## JEQ12_011139 – Neutral alpha-glucosidase AB, Ovis aries

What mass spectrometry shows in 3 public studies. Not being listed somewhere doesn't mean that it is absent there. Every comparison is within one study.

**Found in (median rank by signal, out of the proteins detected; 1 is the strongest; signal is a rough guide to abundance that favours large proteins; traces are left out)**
- liver — no. 390 of 4800 (1 study)
- lymphatic muscle cells — no. 220 of 770 (1 study)

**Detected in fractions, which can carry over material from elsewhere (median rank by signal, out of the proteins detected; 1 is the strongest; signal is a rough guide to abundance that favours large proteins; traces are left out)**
- amniotic epithelial cells, culture medium — no. 470 of 2400 (1 study)
- amniotic epithelial cells, microvesicle-depleted culture medium — no. 520 of 2100 (1 study)